Dmel\CG33995 (GEO13330p1), Drosophila melanogaster [Q2MGK7]

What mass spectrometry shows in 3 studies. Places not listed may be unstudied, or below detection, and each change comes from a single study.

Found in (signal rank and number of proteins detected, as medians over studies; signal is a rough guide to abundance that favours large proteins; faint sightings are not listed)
- prepupa: rank 2400 of 6900 (1 study)
- larva: rank 2000 of 5000 (1 study)
- head: rank 3400 of 5800 (2 studies, 3200 to 3600)